## Plasma metabolites in human lung adenocarcinoma patients compared with healthy volunteers (negative-mode HILIC LC-MS)

Fasting plasma was collected from patients with lung adenocarcinoma, one of the two main forms of non-small cell lung cancer, and from healthy volunteers. Diagnosis rested on histopathology of surgical specimens. The metabolites were profiled by untargeted hydrophilic-interaction LC-MS in negative ion mode, and only a small set of named metabolites is reported.

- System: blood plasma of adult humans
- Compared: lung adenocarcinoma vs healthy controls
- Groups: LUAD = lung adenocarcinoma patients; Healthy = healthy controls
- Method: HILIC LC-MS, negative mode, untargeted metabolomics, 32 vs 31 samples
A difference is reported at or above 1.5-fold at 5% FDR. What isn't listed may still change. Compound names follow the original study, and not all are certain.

Of 24 compounds compared, 2 were higher and 4 lower in “LUAD” than in “Healthy”.

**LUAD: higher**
- Creatinine [2.1-fold, 30/32 agree]
- Xanthosine [1.9-fold, 29/32 agree]

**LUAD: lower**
- Citric acid [1.7-fold, 27/32 agree]
- LPE 20:3 [1.7-fold, 31/32 agree]
- Threonic acid [1.5-fold, 26/32 agree]
- LPE 18:2 [1.5-fold, 29/32 agree]

Creatinine and xanthosine are higher in the patients, while citrate, threonic acid and two lysophosphatidylethanolamines (LPE 18:2, LPE 20:3) are lower. Plasma creatinine depends on muscle mass and kidney function, so differences in age or health between patients and volunteers may contribute. The metabolites were already chosen for differing between groups, so this is not an unbiased survey of plasma.